Title: Small EDRK-rich factor 1 (Serf1), Mus musculus [O88892]

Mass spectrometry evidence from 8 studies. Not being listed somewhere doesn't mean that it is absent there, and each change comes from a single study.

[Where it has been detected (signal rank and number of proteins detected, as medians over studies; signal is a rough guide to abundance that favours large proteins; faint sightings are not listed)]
• cortical neurons — no. 2800 of 6900 (1 study)
• IMG microglial cells — no. 4300 of 8300 (1 study)
• testis — no. 4000 of 5900 (3 studies, 3200 to 5600)
• spinal cord stem cell cultures — no. 5400 of 7700 (1 study)

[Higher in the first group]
• 50 nM rapamycin (40 h) vs DMSO in control cells [mouse EPP2 pancreatic cancer cells with doxycycline-induced Cas9]: 1.5× (n=5)
• Slc6a6 (TauT) knockout vs wild type [Lin-negative leukemia stem cells sorted from spleens of leukemic mice]: 3.7× (n=5)

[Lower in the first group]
• Mov10l1 conditional knockout vs littermate control [testes of adult mice]: 1.8× (n=5)